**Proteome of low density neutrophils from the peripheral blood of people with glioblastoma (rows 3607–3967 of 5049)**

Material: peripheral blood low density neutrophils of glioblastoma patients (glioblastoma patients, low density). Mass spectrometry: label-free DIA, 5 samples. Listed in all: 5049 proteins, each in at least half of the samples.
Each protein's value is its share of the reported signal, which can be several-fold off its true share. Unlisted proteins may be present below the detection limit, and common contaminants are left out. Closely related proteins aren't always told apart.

gene	protein_name	amount (ppm)
BIN3	Bridging integrator 3	5.7
DAAM2	Disheveled-associated activator of morphogenesis 2	5.7
CD2BP2	CD2 antigen cytoplasmic tail-binding protein 2	5.7
OXSM	3-oxoacyl-[acyl-carrier-protein] synthase, mitochondrial	5.6
COMMD4	COMM domain-containing protein 4	5.6
EP400	E1A-binding protein p400	5.6
INTS7	Integrator complex subunit 7	5.6
LAT2	Linker for activation of T-cells family member 2	5.6
RAB28	Ras-related protein Rab-28	5.6
CIAPIN1	Anamorsin	5.6
MBD1	Methyl-CpG-binding domain protein 1	5.6
MED12	Mediator of RNA polymerase II transcription subunit 12	5.6
DGUOK	Deoxyguanosine kinase, mitochondrial	5.6
CEP97	Centrosomal protein of 97 kDa	5.6
HSPA14	Heat shock 70 kDa protein 14	5.6
BTF3	Transcription factor BTF3	5.6
ZC3H4	Zinc finger CCCH domain-containing protein 4	5.5
RCOR1	REST corepressor 1	5.5
FHIT	Bis(5'-adenosyl)-triphosphatase	5.5
IGF2BP2	Insulin-like growth factor 2 mRNA-binding protein 2	5.5
GLE1	mRNA export factor GLE1	5.5
UBFD1	Ubiquitin domain-containing protein UBFD1	5.5
MIS12	Protein MIS12 homolog	5.5
ATXN3	Ataxin-3	5.5
ZC3H18	Zinc finger CCCH domain-containing protein 18	5.5
TUT4	Terminal uridylyltransferase 4	5.5
TMEM160	Transmembrane protein 160	5.5
IL10RB	Interleukin-10 receptor subunit beta	5.5
PLGRKT	Plasminogen receptor (KT)	5.5
NTAN1	Protein N-terminal asparagine amidohydrolase	5.5
PSPH	Phosphoserine phosphatase	5.5
CCDC9	Coiled-coil domain-containing protein 9	5.5
PHF2	Lysine-specific demethylase PHF2	5.5
SCAMP3	Secretory carrier-associated membrane protein 3	5.4
FAM120B	Constitutive coactivator of peroxisome proliferator-activated receptor gamma	5.4
TSC22D4	TSC22 domain family protein 4	5.4
RAB9A	Ras-related protein Rab-9A	5.4
NR2C2	Nuclear receptor subfamily 2 group C member 2	5.4
ACOT13	Acyl-coenzyme A thioesterase 13	5.4
UQCRH	Cytochrome b-c1 complex subunit 6, mitochondrial	5.4
PPM1M	Protein phosphatase 1M	5.4
MAN2A2	Alpha-mannosidase 2x	5.4
IFNGR1	Interferon gamma receptor 1	5.4
SSH2	Protein phosphatase Slingshot homolog 2	5.4
IPO11	Importin-11	5.4
NDUFA2	NADH dehydrogenase [ubiquinone] 1 alpha subcomplex subunit 2	5.4
OCRL	Inositol polyphosphate 5-phosphatase OCRL	5.4
PDCD5	Programmed cell death protein 5	5.4
ENO2	Gamma-enolase	5.4
FGA	Fibrinogen alpha chain	5.4
CCDC88A	Girdin	5.4
BLTP2	Bridge-like lipid transfer protein family member 2	5.4
RAPGEF1	Rap guanine nucleotide exchange factor 1	5.3
RFC2	Replication factor C subunit 2	5.3
AP5M1	AP-5 complex subunit mu-1	5.3
ZNF865	Zinc finger protein 865	5.3
CIRBP	Cold-inducible RNA-binding protein	5.3
STAU1	Double-stranded RNA-binding protein Staufen homolog 1	5.3
VMA12	Vacuolar ATPase assembly protein VMA12	5.3
MAZ	Myc-associated zinc finger protein	5.3
SSU72	RNA polymerase II subunit A C-terminal domain phosphatase SSU72	5.3
PQBP1	Polyglutamine-binding protein 1	5.3
LAPTM5	Lysosomal-associated transmembrane protein 5	5.3
AZGP1	Zinc-alpha-2-glycoprotein	5.3
FBXL20	F-box/LRR-repeat protein 20	5.3
ACOT7	Cytosolic acyl coenzyme A thioester hydrolase	5.3
COMMD6	COMM domain-containing protein 6	5.3
ARHGEF19	Rho guanine nucleotide exchange factor 19	5.2
PDLIM2	PDZ and LIM domain protein 2	5.2
TP53RK	EKC/KEOPS complex subunit TP53RK	5.2
CCDC25	Coiled-coil domain-containing protein 25	5.2
CUTA	Protein CutA	5.2
SGK3	Serine/threonine-protein kinase Sgk3	5.2
RNF123	E3 ubiquitin-protein ligase RNF123	5.2
CSGALNACT1	Chondroitin sulfate N-acetylgalactosaminyltransferase 1	5.2
ZBTB8OS	Protein archease	5.2
NUCKS1	Nuclear ubiquitous casein and cyclin-dependent kinase substrate 1	5.2
SMAP1	Stromal membrane-associated protein 1	5.2
RNF14	E3 ubiquitin-protein ligase RNF14	5.2
STAB2	Stabilin-2	5.2
ITPR1	Inositol 1,4,5-trisphosphate-gated calcium channel ITPR1	5.2
NAA50	N-alpha-acetyltransferase 50	5.2
FRY	Protein furry homolog	5.2
RANBP9	Ran-binding protein 9	5.1
PTAFR	Platelet-activating factor receptor	5.1
OS9	Protein OS-9	5.1
IRF5	Interferon regulatory factor 5	5.1
SFXN2	Sideroflexin-2	5.1
UBXN7	UBX domain-containing protein 7	5.1
PGAM5	Serine/threonine-protein phosphatase PGAM5, mitochondrial	5.1
TBC1D10A	TBC1 domain family member 10A	5.1
NCEH1	Neutral cholesterol ester hydrolase 1	5.1
NDUFB6	NADH dehydrogenase [ubiquinone] 1 beta subcomplex subunit 6	5.1
MXD1	Max dimerization protein 1	5.1
VPS54	Vacuolar protein sorting-associated protein 54	5.1
PHF8	Histone lysine demethylase PHF8	5.1
TMEM11	Transmembrane protein 11, mitochondrial	5.1
HMGN5	High mobility group nucleosome-binding domain-containing protein 5	5.1
YPEL5	Protein yippee-like 5	5.1
PUDP	Pseudouridine-5'-phosphatase	5.1
LMAN2L	VIP36-like protein	5.1
EMP3	Epithelial membrane protein 3	5.1
ZFAND1	AN1-type zinc finger protein 1	5.1
BLOC1S5	Biogenesis of lysosome-related organelles complex 1 subunit 5	5.1
IGHG2	Immunoglobulin heavy constant gamma 2	5.1
NUDT1	Oxidized purine nucleoside triphosphate hydrolase	5
PTPN18	Tyrosine-protein phosphatase non-receptor type 18	5
UBE2A	Ubiquitin-conjugating enzyme E2 A	5
NFS1	Cysteine desulfurase	5
ACADSB	Short/branched chain specific acyl-CoA dehydrogenase, mitochondrial	5
SOWAHD	Ankyrin repeat domain-containing protein SOWAHD	5
CARD16	Caspase recruitment domain-containing protein 16	5
NME3	Nucleoside diphosphate kinase 3	5
MED23	Mediator of RNA polymerase II transcription subunit 23	5
SP3	Transcription factor Sp3	5
POLR2D	DNA-directed RNA polymerase II subunit RPB4	5
EXOSC7	Exosome complex component RRP42	5
MDP1	Magnesium-dependent phosphatase 1	5
GATAD2B	Transcriptional repressor p66-beta	5
PM20D2	Xaa-Arg dipeptidase	5
RILPL1	RILP-like protein 1	5
SLC49A4	Solute carrier family 49 member 4	5
PIK3R5	Phosphoinositide 3-kinase regulatory subunit 5	5
BRD8	Bromodomain-containing protein 8	5
RNF7	RING-box protein 2	5
FOCAD	Focadhesin	5
TOR1AIP2	Torsin-1A-interacting protein 2	5
BLTP3B	Bridge-like lipid transfer protein family member 3B	4.9
BRWD3	Bromodomain and WD repeat-containing protein 3	4.9
MAP4	Microtubule-associated protein 4	4.9
NSL1	Kinetochore-associated protein NSL1 homolog	4.9
CSNK1D	Casein kinase I isoform delta	4.9
KHNYN	Protein KHNYN	4.9
FKBP9	Peptidyl-prolyl cis-trans isomerase FKBP9	4.9
CDK19	Cyclin-dependent kinase 19	4.9
NFATC3	Nuclear factor of activated T-cells, cytoplasmic 3	4.9
COMMD1	COMM domain-containing protein 1	4.9
COMMD10	COMM domain-containing protein 10	4.9
ADAM17	Disintegrin and metalloproteinase domain-containing protein 17	4.9
BAG5	BAG family molecular chaperone regulator 5	4.9
NPC1	NPC intracellular cholesterol transporter 1	4.9
UBE2G2	Ubiquitin-conjugating enzyme E2 G2	4.8
BCL2L13	Bcl-2-like protein 13	4.8
SUGP1	SURP and G-patch domain-containing protein 1	4.8
PRKRA	Interferon-inducible double-stranded RNA-dependent protein kinase activator A	4.8
PPP2R5B	Serine/threonine-protein phosphatase 2A 56 kDa regulatory subunit beta isoform	4.8
RNF114	E3 ubiquitin-protein ligase RNF114	4.8
CASS4	Cas scaffolding protein family member 4	4.8
PDP1	[Pyruvate dehydrogenase [acetyl-transferring]]-phosphatase 1, mitochondrial	4.8
KBTBD7	Kelch repeat and BTB domain-containing protein 7	4.8
ARHGEF40	Rho guanine nucleotide exchange factor 40	4.8
POLR2H	DNA-directed RNA polymerases I, II, and III subunit RPABC3	4.8
ARPP19	cAMP-regulated phosphoprotein 19	4.8
SPNS3	Protein spinster homolog 3	4.8
VPS50	Syndetin	4.8
SLC2A5	Solute carrier family 2, facilitated glucose transporter member 5	4.8
PCBP3	Poly(rC)-binding protein 3	4.8
IL2RG	Cytokine receptor common subunit gamma	4.8
APOH	Beta-2-glycoprotein 1	4.8
DERL2	Derlin-2	4.8
SH3BP5L	SH3 domain-binding protein 5-like	4.8
WLS	Protein wntless homolog	4.7
RTF2	Replication termination factor 2	4.7
SULT1A3/SULT1A4	Sulfotransferase 1A3	4.7
KGD4	Alpha-ketoglutarate dehydrogenase component 4	4.7
FLAD1	FAD synthase	4.7
ARID2	AT-rich interactive domain-containing protein 2	4.7
BCKDHA	2-oxoisovalerate dehydrogenase subunit alpha, mitochondrial	4.7
MMS19	MMS19 nucleotide excision repair protein homolog	4.7
ATP2C1	Calcium-transporting ATPase type 2C member 1	4.7
BTN2A1	Butyrophilin subfamily 2 member A1	4.7
MAOA	Amine oxidase [flavin-containing] A	4.7
SLC67A1	Solute carrier family 67 member A1	4.7
UBE2F	NEDD8-conjugating enzyme UBE2F	4.7
PSMG2	Proteasome assembly chaperone 2	4.7
B3GNT2	N-acetyllactosaminide beta-1,3-N-acetylglucosaminyltransferase 2	4.7
SP1	Transcription factor Sp1	4.7
ZWILCH	Protein zwilch homolog	4.7
TAF5	Transcription initiation factor TFIID subunit 5	4.7
CLK3	Dual specificity protein kinase CLK3	4.7
APOL2	Apolipoprotein L2	4.7
MVB12B	Multivesicular body subunit 12B	4.6
NDUFB3	NADH dehydrogenase [ubiquinone] 1 beta subcomplex subunit 3	4.6
TSPAN2	Tetraspanin-2	4.6
LTN1	E3 ubiquitin-protein ligase listerin	4.6
UBP1	Upstream-binding protein 1	4.6
OSTM1	Osteopetrosis-associated transmembrane protein 1	4.6
HYPK	Huntingtin-interacting protein K	4.6
HOMER3	Homer protein homolog 3	4.6
VPS37C	Vacuolar protein sorting-associated protein 37C	4.6
HIRA	Protein HIRA	4.5
EPG5	Ectopic P granules protein 5 homolog	4.5
RIT1	GTP-binding protein Rit1	4.5
EPDR1	Mammalian ependymin-related protein 1	4.5
REEP4	Receptor expression-enhancing protein 4	4.5
TRAM1	Translocating chain-associated membrane protein 1	4.5
ATP5F1E/ATP5F1EP2	ATP synthase F(1) complex subunit epsilon, mitochondrial	4.5
ZER1	Protein zer-1 homolog	4.5
IDH3B	Isocitrate dehydrogenase [NAD] subunit beta, mitochondrial	4.5
RPTOR	Regulatory-associated protein of mTOR	4.5
OTUD6B	Deubiquitinase OTUD6B	4.5
HMGCL	Hydroxymethylglutaryl-CoA lyase, mitochondrial	4.5
VMP1	Vacuole membrane protein 1	4.5
CNOT7	CCR4-NOT transcription complex subunit 7	4.5
RABEPK	Rab9 effector protein with kelch motifs	4.5
RBM27	RNA-binding protein 27	4.4
C1GALT1	Glycoprotein-N-acetylgalactosamine 3-beta-galactosyltransferase 1	4.4
RFFL	E3 ubiquitin-protein ligase rififylin	4.4
FYCO1	FYVE and coiled-coil domain-containing protein 1	4.4
SULF2	Extracellular sulfatase Sulf-2	4.4
SIK3	Serine/threonine-protein kinase SIK3	4.4
ASPSCR1	Tether containing UBX domain for GLUT4	4.4
SFXN5	Sideroflexin-5	4.4
ZNF185	Zinc finger protein 185	4.4
DNAJC2	DnaJ homolog subfamily C member 2	4.4
PPOX	Protoporphyrinogen oxidase	4.4
WDFY2	WD repeat and FYVE domain-containing protein 2	4.4
SUZ12	Polycomb protein SUZ12	4.4
UBQLN2	Ubiquilin-2	4.4
MTF2	Metal-response element-binding transcription factor 2	4.4
RICTOR	Rapamycin-insensitive companion of mTOR	4.4
SLC31A1	High affinity copper uptake protein 1	4.4
MAEA	E3 ubiquitin-protein transferase MAEA	4.4
PLCL1	Inactive phospholipase C-like protein 1	4.4
QPCTL	Glutaminyl-peptide cyclotransferase-like protein	4.3
SLC9A1	Sodium/hydrogen exchanger 1	4.3
TESC	Calcineurin B homologous protein 3	4.3
ALG3	Dol-P-Man:Man(5)GlcNAc(2)-PP-Dol alpha-1,3-mannosyltransferase	4.3
ISG15	Ubiquitin-like protein ISG15	4.3
MKI67	Proliferation marker protein Ki-67	4.3
DIS3L2	DIS3-like exonuclease 2	4.3
SIKE1	Suppressor of IKBKE 1	4.3
CPSF4	Cleavage and polyadenylation specificity factor subunit 4	4.3
GTF2F1	General transcription factor IIF subunit 1	4.3
ATP2B1	Plasma membrane calcium-transporting ATPase 1	4.3
USP32	Ubiquitin carboxyl-terminal hydrolase 32	4.3
TBP	TATA-box-binding protein	4.3
DYM	Dymeclin	4.3
BIRC3	Baculoviral IAP repeat-containing protein 3	4.3
C1orf162	Transmembrane protein C1orf162	4.3
CRELD2	Protein disulfide isomerase CRELD2	4.3
MYO1B	Unconventional myosin-Ib	4.3
MAP4K1	Mitogen-activated protein kinase kinase kinase kinase 1	4.3
CCDC71L	Coiled-coil domain-containing protein 71L	4.3
MARCKSL1	MARCKS-related protein	4.3
KIAA1755	Uncharacterized protein KIAA1755	4.3
ISY1	Pre-mRNA-splicing factor ISY1 homolog	4.3
MAP1LC3B2/MAP1LC3B	Microtubule-associated protein 1 light chain 3 beta 2	4.3
NDUFC2	NADH dehydrogenase [ubiquinone] 1 subunit C2	4.2
C17orf75	Protein Njmu-R1	4.2
MRGBP	MRG/MORF4L-binding protein	4.2
RGS2	Regulator of G-protein signaling 2	4.2
IFIT5	Interferon-induced protein with tetratricopeptide repeats 5	4.2
SLC25A44	Solute carrier family 25 member 44	4.2
ACSF3	Malonate--CoA ligase ACSF3, mitochondrial	4.2
KDM1B	Lysine-specific histone demethylase 2	4.2
ATP5MJ	ATP synthase F(0) complex subunit j, mitochondrial	4.2
PTGES2	Prostaglandin E synthase 2	4.2
BNIP1	Vesicle transport protein SEC20	4.2
UPF3B	Regulator of nonsense transcripts 3B	4.2
KLHL36	Kelch-like protein 36	4.2
SLC33A1	Acetyl-coenzyme A transporter 1	4.2
TACC1	Transforming acidic coiled-coil-containing protein 1	4.2
TSPAN3	Tetraspanin-3	4.2
THUMPD3	tRNA (guanine(6)-N(2))-methyltransferase THUMP3	4.2
GOLPH3	Golgi phosphoprotein 3	4.2
POLDIP3	Polymerase delta-interacting protein 3	4.2
ARID4A	AT-rich interactive domain-containing protein 4A	4.2
INTS12	Integrator complex subunit 12	4.2
GMPR	GMP reductase 1	4.2
TRIR	Telomerase RNA component interacting RNase	4.2
AUP1	Lipid droplet-regulating VLDL assembly factor AUP1	4.1
WDR45	WD repeat domain phosphoinositide-interacting protein 4	4.1
HGF	Hepatocyte growth factor	4.1
SLC25A35	Solute carrier family 25 member 35	4.1
CHMP4A	Charged multivesicular body protein 4a	4.1
DHTKD1	2-oxoadipate dehydrogenase complex component E1	4.1
ZCCHC8	Zinc finger CCHC domain-containing protein 8	4.1
AP1S1	AP-1 complex subunit sigma-1A	4.1
SIRT6	NAD-dependent protein deacylase sirtuin-6	4.1
ZNF326	DBIRD complex subunit ZNF326	4.1
GFOD2	Glucose-fructose oxidoreductase domain-containing protein 2	4.1
RABGAP1	Rab GTPase-activating protein 1	4.1
COG2	Conserved oligomeric Golgi complex subunit 2	4.1
CHM	Rab proteins geranylgeranyltransferase component A 1	4.1
TPRKB	EKC/KEOPS complex subunit TPRKB	4.1
MEN1	Menin	4.1
LIG4	DNA ligase 4	4.1
DPAGT1	UDP-N-acetylglucosamine--dolichyl-phosphate N-acetylglucosaminephosphotransferase	4.1
GPSM3	G-protein-signaling modulator 3	4.1
CDC23	Cell division cycle protein 23 homolog	4.1
TNFSF10	Tumor necrosis factor ligand superfamily member 10	4.1
CWC22	Pre-mRNA-splicing factor CWC22 homolog	4.1
SPRYD3	SPRY domain-containing protein 3	4.1
CRYGD	Gamma-crystallin D	4.1
DHODH	Dihydroorotate dehydrogenase (quinone), mitochondrial	4.1
ZNF516	Zinc finger protein 516	4.1
RANBP10	Ran-binding protein 10	4
CRADD	Death domain-containing protein CRADD	4
GIT1	ARF GTPase-activating protein GIT1	4
TRMT10C	tRNA methyltransferase 10 homolog C	4
DGLUCY	D-glutamate cyclase, mitochondrial	4
FUBP3	Far upstream element-binding protein 3	4
PPP1R12B	Protein phosphatase 1 regulatory subunit 12B	4
OAT	Ornithine aminotransferase, mitochondrial	4
RNF113A	E3 ubiquitin-protein ligase RNF113A	4
HYI	Putative hydroxypyruvate isomerase	4
KCNJ15	ATP-sensitive inward rectifier potassium channel 15	4
SUPT4H1	Transcription elongation factor SPT4	4
DPEP2	Dipeptidase 2	4
SGF29	SAGA-associated factor 29	4
STRADA	STE20-related kinase adapter protein alpha	4
OARD1	ADP-ribose glycohydrolase OARD1	4
SERINC3	Serine incorporator 3	4
ZNF143	Zinc finger protein 143	4
DHX29	ATP-dependent RNA helicase DHX29	4
UBR5	E3 ubiquitin-protein ligase UBR5	4
MDC1	Mediator of DNA damage checkpoint protein 1	4
DYNC1LI2	Cytoplasmic dynein 1 light intermediate chain 2	4
CMIP	C-Maf-inducing protein	3.9
UBE2G1	Ubiquitin-conjugating enzyme E2 G1	3.9
RIOK3	Serine/threonine-protein kinase RIO3	3.9
DNAJA4	DnaJ homolog subfamily A member 4	3.9
MKNK1	MAP kinase-interacting serine/threonine-protein kinase 1	3.9
GPKOW	G-patch domain and KOW motifs-containing protein	3.9
PHACTR2	Phosphatase and actin regulator 2	3.9
SEC14L1	SEC14-like protein 1	3.9
ITFG1	T-cell immunomodulatory protein	3.9
CCNK	Cyclin-K	3.9
FTO	Alpha-ketoglutarate-dependent dioxygenase FTO	3.9
SMG8	Nonsense-mediated mRNA decay factor SMG8	3.9
GTPBP4	GTP-binding protein 4	3.9
HSH2D	Hematopoietic SH2 domain-containing protein	3.9
COMMD8	COMM domain-containing protein 8	3.9
SNX13	Sorting nexin-13	3.9
C1RL	Complement C1r subcomponent-like protein	3.8
LMF2	Lipase maturation factor 2	3.8
MICOS13	MICOS complex subunit MIC13	3.8
HCCS	Holocytochrome c-type synthase	3.8
SREK1	Splicing regulatory glutamine/lysine-rich protein 1	3.8
EEPD1	Endonuclease/exonuclease/phosphatase family domain-containing protein 1	3.8
METTL14	N(6)-adenosine-methyltransferase non-catalytic subunit METTL14	3.8
TOMM34	Mitochondrial import receptor subunit TOM34	3.8
PICK1	PRKCA-binding protein	3.8
IL18RAP	Interleukin-18 receptor accessory protein	3.8
RNF141	RING finger protein 141	3.8
GSTM3	Glutathione S-transferase Mu 3	3.8
MED17	Mediator of RNA polymerase II transcription subunit 17	3.8
WDR41	WD repeat-containing protein 41	3.8
EMC6	ER membrane protein complex subunit 6	3.8
ATG2A	Autophagy-related protein 2 homolog A	3.8
TEX2	Testis-expressed protein 2	3.8
CHMP7	Charged multivesicular body protein 7	3.8
TIGAR	Fructose-2,6-bisphosphatase TIGAR	3.8
LSM12	Protein LSM12	3.7
BLOC1S6	Biogenesis of lysosome-related organelles complex 1 subunit 6	3.7
EVL	Ena/VASP-like protein	3.7
FAM98A	Protein FAM98A	3.7
USF2	Upstream stimulatory factor 2	3.7
NACC1	Nucleus accumbens-associated protein 1	3.7
C5AR2	C5a anaphylatoxin chemotactic receptor 2	3.7